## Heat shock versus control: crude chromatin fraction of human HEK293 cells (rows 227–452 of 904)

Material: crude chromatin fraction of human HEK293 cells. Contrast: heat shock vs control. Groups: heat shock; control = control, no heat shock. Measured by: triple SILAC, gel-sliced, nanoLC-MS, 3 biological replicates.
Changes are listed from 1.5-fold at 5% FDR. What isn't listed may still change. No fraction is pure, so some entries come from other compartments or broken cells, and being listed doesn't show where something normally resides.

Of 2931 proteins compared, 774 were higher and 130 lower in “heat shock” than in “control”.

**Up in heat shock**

| gene | name | factor | same direction in |
| --- | --- | --- | --- |
| STAT1 | Signal transducer and activator of transcription 1-alpha/beta | 4.3× | 3/3 |
| DENND10/DENND10P1 | DENN domain-containing protein 10 | 4.3× | 2/2 |
| DRG2 | Developmentally-regulated GTP-binding protein 2 | 4.3× | 3/3 |
| COPS6 | COP9 signalosome complex subunit 6 | 4.3× | 3/3 |
| PSMD3 | 26S proteasome non-ATPase regulatory subunit 3 | 4.2× | 3/3 |
| TTLL12 | Tubulin--tyrosine ligase-like protein 12 | 4.2× | 3/3 |
| PCF11 | Pre-mRNA cleavage complex 2 protein Pcf11 | 4.2× | 2/2 |
| ADRM1 | Proteasomal ubiquitin receptor ADRM1 | 4.2× | 3/3 |
| NELFA | Negative elongation factor A | 4.2× | 3/3 |
| PFN2 | Profilin-2 | 4.2× | 2/2 |
| UBL4A | Ubiquitin-like protein 4A | 4.2× | 3/3 |
| USP28 | Ubiquitin carboxyl-terminal hydrolase 28 | 4.2× | 2/2 |
| SRM | Spermidine synthase | 4.1× | 3/3 |
| NTHL1 | Endonuclease III-like protein 1 | 4.1× | 2/2 |
| ARMC6 | Armadillo repeat-containing protein 6 | 4.1× | 3/3 |
| RPP38 | Ribonuclease P protein subunit p38 | 4.1× | 3/3 |
| COPS7A | COP9 signalosome complex subunit 7a | 4.1× | 3/3 |
| DFFB | DNA fragmentation factor subunit beta | 4.1× | 2/2 |
| INTS11 | Integrator complex subunit 11 | 4.1× | 3/3 |
| SMG9 | Nonsense-mediated mRNA decay factor SMG9 | 4.1× | 2/2 |
| GTF2B | Transcription initiation factor IIB | 4× | 2/2 |
| SNX4 | Sorting nexin-4 | 4× | 2/2 |
| BRAT1 | Integrator complex assembly factor BRAT1 | 4× | 3/3 |
| ADI1 | Acireductone dioxygenase | 4× | 2/2 |
| RIC8A | Chaperone Ric-8A | 4× | 3/3 |
| TELO2 | Telomere length regulation protein TEL2 homolog | 4× | 3/3 |
| SUPT16H | FACT complex subunit SPT16 | 4× | 3/3 |
| DNAAF5 | Dynein axonemal assembly factor 5 | 4× | 3/3 |
| COMMD4 | COMM domain-containing protein 4 | 4× | 2/2 |
| ACBD6 | Acyl-CoA-binding domain-containing protein 6 | 4× | 2/2 |
| LEO1 | RNA polymerase-associated protein LEO1 | 4× | 3/3 |
| AKT1 | RAC-alpha serine/threonine-protein kinase | 4× | 3/3 |
| DDX55 | ATP-dependent RNA helicase DDX55 | 3.9× | 3/3 |
| AASDHPPT | L-aminoadipate-semialdehyde dehydrogenase-phosphopantetheinyl transferase | 3.9× | 3/3 |
| UBE2D3/UBE2D2 | Ubiquitin-conjugating enzyme E2 D3 | 3.9× | 2/2 |
| CDC73 | Parafibromin | 3.9× | 3/3 |
| CLIC1 | Chloride intracellular channel protein 1 | 3.9× | 2/2 |
| PTPN9 | Tyrosine-protein phosphatase non-receptor type 9 | 3.9× | 3/3 |
| PPIA | Peptidyl-prolyl cis-trans isomerase A | 3.9× | 3/3 |
| PSMD6 | 26S proteasome non-ATPase regulatory subunit 6 | 3.9× | 3/3 |
| HTATSF1 | 17S U2 SnRNP complex component HTATSF1 | 3.9× | 3/3 |
| TDG | G/T mismatch-specific thymine DNA glycosylase | 3.9× | 2/2 |
| NELFCD | Negative elongation factor C/D | 3.9× | 3/3 |
| TIMELESS | Protein timeless homolog | 3.9× | 3/3 |
| ERCC1 | DNA excision repair protein ERCC-1 | 3.9× | 2/2 |
| UHRF1 | E3 ubiquitin-protein ligase UHRF1 | 3.9× | 3/3 |
| GPS1 | COP9 signalosome complex subunit 1 | 3.9× | 3/3 |
| WRN | Bifunctional 3'-5' exonuclease/ATP-dependent helicase WRN | 3.9× | 3/3 |
| SSRP1 | FACT complex subunit SSRP1 | 3.9× | 3/3 |
| SNAPC4 | snRNA-activating protein complex subunit 4 | 3.9× | 2/2 |
| BRF1 | Transcription factor IIIB 90 kDa subunit | 3.9× | 2/2 |
| RBM12 | RNA-binding protein 12 | 3.8× | 3/3 |
| UBA1 | Ubiquitin-like modifier-activating enzyme 1 | 3.8× | 3/3 |
| TRMT5 | tRNA (guanine(37)-N(1))-methyltransferase | 3.8× | 3/3 |
| ATAD5 | ATPase family AAA domain-containing protein 5 | 3.8× | 3/3 |
| MAD2L1 | Mitotic spindle assembly checkpoint protein MAD2A | 3.8× | 3/3 |
| ARMT1 | Damage-control phosphatase ARMT1 | 3.8× | 3/3 |
| USP48 | Ubiquitin carboxyl-terminal hydrolase 48 | 3.8× | 3/3 |
| FANCD2 | Fanconi anemia group D2 protein | 3.8× | 3/3 |
| GTF3C3 | General transcription factor 3C polypeptide 3 | 3.8× | 3/3 |
| HGH1 | Protein HGH1 homolog | 3.8× | 3/3 |
| AKR1A1 | Aldo-keto reductase family 1 member A1 | 3.8× | 3/3 |
| ENOPH1 | Enolase-phosphatase E1 | 3.8× | 2/2 |
| CAPNS1 | Calpain small subunit 1 | 3.7× | 3/3 |
| CRKL | Crk-like protein | 3.7× | 2/2 |
| ZGPAT | Zinc finger CCCH-type with G patch domain-containing protein | 3.7× | 3/3 |
| BLM | RecQ-like DNA helicase BLM | 3.7× | 3/3 |
| MLH1 | DNA mismatch repair protein Mlh1 | 3.7× | 3/3 |
| SAR1A | Small COPII coat GTPase SAR1A | 3.7× | 2/2 |
| TBCE | Tubulin-specific chaperone E | 3.7× | 3/3 |
| NAE1 | NEDD8-activating enzyme E1 regulatory subunit | 3.7× | 2/2 |
| POP5 | Ribonuclease P/MRP protein subunit POP5 | 3.7× | 2/2 |
| TRAPPC1 | Trafficking protein particle complex subunit 1 | 3.7× | 2/2 |
| MLF2 | Myeloid leukemia factor 2 | 3.7× | 3/3 |
| TRAPPC5 | Trafficking protein particle complex subunit 5 | 3.6× | 3/3 |
| LIN9 | Protein lin-9 homolog | 3.6× | 2/2 |
| KIF4A/KIF4B | Chromosome-associated kinesin KIF4A | 3.6× | 3/3 |
| PPP2R1B | Serine/threonine-protein phosphatase 2A 65 kDa regulatory subunit A beta isoform | 3.6× | 3/3 |
| PDCD2 | Programmed cell death protein 2 | 3.6× | 3/3 |
| PEG10 | Retrotransposon-derived protein PEG10 | 3.6× | 3/3 |
| RTF2 | Replication termination factor 2 | 3.6× | 3/3 |
| UBR5 | E3 ubiquitin-protein ligase UBR5 | 3.6× | 3/3 |
| PSMD4 | 26S proteasome non-ATPase regulatory subunit 4 | 3.6× | 3/3 |
| YEATS2 | YEATS domain-containing protein 2 | 3.6× | 3/3 |
| MKI67 | Proliferation marker protein Ki-67 | 3.6× | 3/3 |
| HELLS | Lymphoid-specific helicase | 3.6× | 3/3 |
| PMVK | Phosphomevalonate kinase | 3.6× | 3/3 |
| PUS1 | Pseudouridylate synthase 1 homolog | 3.6× | 3/3 |
| NUDCD1 | NudC domain-containing protein 1 | 3.6× | 3/3 |
| CDC34 | Ubiquitin-conjugating enzyme E2 R1 | 3.6× | 3/3 |
| PTGES3 | Prostaglandin E synthase 3 | 3.6× | 3/3 |
| SCML2 | Sex comb on midleg-like protein 2 | 3.6× | 3/3 |
| KDM3B | Lysine-specific demethylase 3B | 3.6× | 3/3 |
| CACUL1 | CDK2-associated and cullin domain-containing protein 1 | 3.6× | 2/2 |
| CENPM | Centromere protein M | 3.6× | 3/3 |
| DNAJB1 | DnaJ homolog subfamily B member 1 | 3.5× | 3/3 |
| NUB1 | NEDD8 ultimate buster 1 | 3.5× | 3/3 |
| IRF2BP1 | Interferon regulatory factor 2-binding protein 1 | 3.5× | 3/3 |
| AMMECR1 | Nuclear protein AMMECR1 | 3.5× | 3/3 |
| ANLN | Anillin | 3.5× | 2/2 |
| TAF9B/TAF9 | Transcription initiation factor TFIID subunit 9B | 3.5× | 2/2 |
| ABCF3 | ATP-binding cassette sub-family F member 3 | 3.5× | 2/2 |
| PNMA2 | Paraneoplastic antigen Ma2 | 3.5× | 3/3 |
| DSTN | Destrin | 3.5× | 3/3 |
| ARHGAP19 | Rho GTPase-activating protein 19 | 3.5× | 2/2 |
| AAMP | Angio-associated migratory cell protein | 3.5× | 3/3 |
| SNAPC1 | snRNA-activating protein complex subunit 1 | 3.5× | 3/3 |
| DIS3 | Exosome complex exonuclease RRP44 | 3.5× | 3/3 |
| ELAC2 | Zinc phosphodiesterase ELAC protein 2 | 3.5× | 3/3 |
| ZNF146 | Zinc finger protein OZF | 3.5× | 3/3 |
| EIF3K | Eukaryotic translation initiation factor 3 subunit K | 3.5× | 3/3 |
| SALL2/SALL3/SALL1 | Sal-like protein 2 | 3.5× | 2/2 |
| ATIC | Bifunctional purine biosynthesis protein ATIC | 3.4× | 3/3 |
| POLD2 | DNA polymerase delta subunit 2 | 3.4× | 3/3 |
| USP22/USP27X | Ubiquitin carboxyl-terminal hydrolase 22 | 3.4× | 3/3 |
| SIVA1 | Apoptosis regulatory protein Siva | 3.4× | 2/2 |
| PRDX6 | Peroxiredoxin-6 | 3.4× | 3/3 |
| PSMD1 | 26S proteasome non-ATPase regulatory subunit 1 | 3.4× | 3/3 |
| GIPC1 | PDZ domain-containing protein GIPC1 | 3.4× | 3/3 |
| UCK2 | Uridine-cytidine kinase 2 | 3.4× | 3/3 |
| POP7 | Ribonuclease P protein subunit p20 | 3.4× | 3/3 |
| PSMD14 | 26S proteasome non-ATPase regulatory subunit 14 | 3.4× | 3/3 |
| NET1 | Neuroepithelial cell-transforming gene 1 protein | 3.4× | 2/2 |
| BANP | Protein BANP | 3.4× | 2/2 |
| ECT2 | Protein ECT2 | 3.4× | 2/2 |
| RBM41 | RNA-binding protein 41 | 3.4× | 2/2 |
| BRD2 | Bromodomain-containing protein 2 | 3.4× | 3/3 |
| SETDB1 | Histone-lysine N-methyltransferase SETDB1 | 3.4× | 2/2 |
| CHD1L | Chromodomain-helicase-DNA-binding protein 1-like | 3.3× | 3/3 |
| TSNAX | Translin-associated protein X | 3.3× | 3/3 |
| NONO | Non-POU domain-containing octamer-binding protein | 3.3× | 3/3 |
| BRD4 | Bromodomain-containing protein 4 | 3.3× | 3/3 |
| XRCC1 | DNA repair protein XRCC1 | 3.3× | 3/3 |
| GET4 | Golgi to ER traffic protein 4 homolog | 3.3× | 2/2 |
| NEK6/NEK7 | Serine/threonine-protein kinase Nek6 | 3.3× | 2/2 |
| DAXX | Death domain-associated protein 6 | 3.3× | 3/3 |
| POP4 | Ribonuclease P protein subunit p29 | 3.3× | 3/3 |
| LRWD1 | Leucine-rich repeat and WD repeat-containing protein 1 | 3.3× | 3/3 |
| NSD1 | Histone-lysine N-methyltransferase, H3 lysine-36 specific | 3.3× | 3/3 |
| NSUN5 | 28S rRNA (cytosine-C(5))-methyltransferase | 3.3× | 3/3 |
| FIRRM | FIGNL1-interacting regulator of recombination and mitosis | 3.3× | 3/3 |
| ERCC4 | DNA repair endonuclease XPF | 3.2× | 2/2 |
| DDX23 | Probable ATP-dependent RNA helicase DDX23 | 3.2× | 3/3 |
| PBK | Lymphokine-activated killer T-cell-originated protein kinase | 3.2× | 3/3 |
| ELOA | Elongin-A | 3.2× | 3/3 |
| TDP2 | Tyrosyl-DNA phosphodiesterase 2 | 3.2× | 2/2 |
| STAT3 | Signal transducer and activator of transcription 3 | 3.2× | 3/3 |
| HMCES | Abasic site processing protein HMCES | 3.2× | 2/2 |
| DPH6 | Diphthine--ammonia ligase | 3.2× | 2/2 |
| OGFOD1 | Prolyl 3-hydroxylase OGFOD1 | 3.2× | 3/3 |
| GDPGP1 | GDP-D-glucose phosphorylase 1 | 3.2× | 2/2 |
| CD2BP2 | CD2 antigen cytoplasmic tail-binding protein 2 | 3.2× | 3/3 |
| GOLPH3L | Golgi phosphoprotein 3-like | 3.2× | 3/3 |
| INTS7 | Integrator complex subunit 7 | 3.2× | 3/3 |
| FAM50A | Protein FAM50A | 3.2× | 3/3 |
| DNAJB6 | DnaJ homolog subfamily B member 6 | 3.2× | 3/3 |
| PHF8 | Histone lysine demethylase PHF8 | 3.2× | 3/3 |
| PIN1 | Peptidyl-prolyl cis-trans isomerase NIMA-interacting 1 | 3.2× | 2/2 |
| GRB10 | Growth factor receptor-bound protein 10 | 3.2× | 2/2 |
| SAP30 | Histone deacetylase complex subunit SAP30 | 3.2× | 2/2 |
| INTS3 | Integrator complex subunit 3 | 3.2× | 3/3 |
| MAGEF1 | Melanoma-associated antigen F1 | 3.2× | 3/3 |
| TOPBP1 | DNA topoisomerase 2-binding protein 1 | 3.1× | 3/3 |
| SLC4A1AP | Kanadaptin | 3.1× | 2/2 |
| TSPYL2 | Testis-specific Y-encoded-like protein 2 | 3.1× | 2/2 |
| ADSS2 | Adenylosuccinate synthetase isozyme 2 | 3.1× | 3/3 |
| PSMC1 | 26S proteasome regulatory subunit 4 | 3.1× | 3/3 |
| STUB1 | E3 ubiquitin-protein ligase CHIP | 3.1× | 3/3 |
| SCML1 | Sex comb on midleg-like protein 1 | 3.1× | 3/3 |
| LIN52 | Protein lin-52 homolog | 3.1× | 2/2 |
| TDP1 | Tyrosyl-DNA phosphodiesterase 1 | 3.1× | 2/2 |
| DUS1L | tRNA-dihydrouridine(16/17) synthase [NAD(P)(+)]-like | 3.1× | 3/3 |
| JMJD6 | Bifunctional arginine demethylase and lysyl-hydroxylase JMJD6 | 3.1× | 3/3 |
| BAZ1A | Bromodomain adjacent to zinc finger domain protein 1A | 3.1× | 3/3 |
| VRK3 | Serine/threonine-protein kinase VRK3 | 3.1× | 2/2 |
| LIG3 | DNA ligase 3 | 3.1× | 3/3 |
| APTX | Aprataxin | 3.1× | 3/3 |
| MORC2 | ATPase MORC2 | 3.1× | 3/3 |
| LTV1 | Protein LTV1 homolog | 3.1× | 3/3 |
| GTF3C1 | General transcription factor 3C polypeptide 1 | 3.1× | 3/3 |
| KIF2C | Kinesin-like protein KIF2C | 3.1× | 3/3 |
| DVL2 | Segment polarity protein dishevelled homolog DVL-2 | 3.1× | 3/3 |
| CWF19L1 | CWF19-like protein 1 | 3× | 3/3 |
| BTAF1 | TATA-binding protein-associated factor 172 | 3× | 3/3 |
| KPNA2 | Importin subunit alpha-1 | 3× | 3/3 |
| PSMC3 | 26S proteasome regulatory subunit 6A | 3× | 3/3 |
| POLB | DNA polymerase beta | 3× | 3/3 |
| GDI2/GDI1 | Rab GDP dissociation inhibitor beta | 3× | 2/2 |
| DDA1 | DET1- and DDB1-associated protein 1 | 3× | 2/2 |
| INTS5 | Integrator complex subunit 5 | 3× | 3/3 |
| RXRB/RXRA | Retinoic acid receptor RXR-beta | 3× | 3/3 |
| ILKAP | Integrin-linked kinase-associated serine/threonine phosphatase 2C | 3× | 3/3 |
| NPM3 | Nucleoplasmin-3 | 3× | 3/3 |
| MSH6 | DNA mismatch repair protein Msh6 | 3× | 3/3 |
| RAD51C | DNA repair protein RAD51 homolog 3 | 3× | 3/3 |
| MYG1 | MYG1 exonuclease | 3× | 3/3 |
| CHTF18 | Chromosome transmission fidelity protein 18 homolog | 3× | 3/3 |
| FLYWCH1 | FLYWCH-type zinc finger-containing protein 1 | 3× | 2/2 |
| RRP1B | Ribosomal RNA processing protein 1 homolog B | 3× | 3/3 |
| MAGED2 | Melanoma-associated antigen D2 | 3× | 3/3 |
| HOXA10 | Homeobox protein Hox-A10 | 3× | 2/2 |
| CTNNBL1 | Beta-catenin-like protein 1 | 3× | 3/3 |
| GTF3C4 | General transcription factor 3C polypeptide 4 | 3× | 3/3 |
| QSER1 | Glutamine and serine-rich protein 1 | 2.9× | 3/3 |
| ACTR8 | Actin-related protein 8 | 2.9× | 3/3 |
| MCM10 | Protein MCM10 homolog | 2.9× | 3/3 |
| RPP30 | Ribonuclease P protein subunit p30 | 2.9× | 3/3 |
| THOC3 | THO complex subunit 3 | 2.9× | 3/3 |
| PUS7 | Pseudouridylate synthase 7 homolog | 2.9× | 3/3 |

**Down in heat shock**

| gene | name | factor | same direction in |
| --- | --- | --- | --- |
| RPL18 | Large ribosomal subunit protein eL18 | 1.6× | 3/3 |
| EXOG | Nuclease EXOG, mitochondrial | 1.6× | 2/2 |
| RPS7 | Small ribosomal subunit protein eS7 | 1.6× | 3/3 |
| PLD3 | 5'-3' exonuclease PLD3 | 1.6× | 3/3 |
| RPL6 | Large ribosomal subunit protein eL6 | 1.6× | 3/3 |
| SCD | Stearoyl-CoA desaturase | 1.6× | 3/3 |
| MTDH | Protein LYRIC | 1.5× | 3/3 |
| FAR2 | Fatty acyl-CoA reductase 2 | 1.5× | 2/2 |
| DARS2 | Aspartate--tRNA ligase, mitochondrial | 1.5× | 3/3 |
| AGPAT3 | 1-acyl-sn-glycerol-3-phosphate acyltransferase gamma | 1.5× | 3/3 |
| EXOSC8 | Exosome complex component RRP43 | 1.5× | 3/3 |
| ALDH18A1 | Delta-1-pyrroline-5-carboxylate synthase | 1.5× | 3/3 |
| UPF1 | Regulator of nonsense transcripts 1 | 1.5× | 3/3 |
| TMEM30A | Cell cycle control protein 50A | 1.5× | 2/2 |
| RPS14 | Small ribosomal subunit protein uS11 | 1.5× | 3/3 |
| SEC11C | Signal peptidase complex catalytic subunit SEC11C | 1.5× | 3/3 |
| FAM8A1 | Protein FAM8A1 | 1.5× | 2/2 |